# ZEAMMB73_Zm00001d016198 Aspartate aminotransferase, Zea mays

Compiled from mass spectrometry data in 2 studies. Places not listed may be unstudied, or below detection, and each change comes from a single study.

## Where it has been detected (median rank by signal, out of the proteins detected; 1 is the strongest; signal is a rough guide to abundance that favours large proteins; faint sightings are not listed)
- callus — rank 580 of 1400 (1 study)
- root — rank 760 of 2200 (1 study)

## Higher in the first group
- callus induced in culture from mature zygotic embryos of maize Tuxpeño VS-535 vs mature zygotic embryos of maize Tuxpeño VS-535; callus induced from mature embryo (one month) vs mature embryo: quantified only in Callus from mature (n=3)